Gallus gallus RAB7A (RAB7A, member RAS oncogene family)

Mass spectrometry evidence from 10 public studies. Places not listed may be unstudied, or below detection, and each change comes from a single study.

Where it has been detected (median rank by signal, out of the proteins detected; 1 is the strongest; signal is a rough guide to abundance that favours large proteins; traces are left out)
  brain — no. 170 of 6300 (1 study)
  chondrogenic micromass culture — no. 270 of 5900 (1 study)
  liver — no. 510 of 5300 (1 study)
  DT40 cells — no. 680 of 5100 (2 studies, 550 to 810)
  midbrain — no. 730 of 5800 (1 study)
  bursa of Fabricius (Gallus gallus with Reticuloendotheliosis virus) — no. 840 of 5600 (1 study)
  embryonic fibroblasts — no. 580 of 2300 (1 study)
  breast muscle — no. 820 of 1300 (1 study)

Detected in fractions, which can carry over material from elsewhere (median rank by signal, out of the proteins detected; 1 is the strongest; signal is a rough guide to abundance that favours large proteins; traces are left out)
  pectoralis major muscle, sarcoplasmic reticulum — no. 260 of 1700 (1 study)
  DT40 cells, chromatin — no. 1600 of 5700 (1 study)

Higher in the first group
  chondrogenic micromass cultures from chicken embryonic limb bud chondroprogenitor cells | day 15 vs day 1 of chondrogenic culture | 2.7x (n=3)
  chondrogenic micromass cultures from chicken embryonic limb bud chondroprogenitor cells | day 6 vs day 1 of chondrogenic culture | 1.6x (n=3)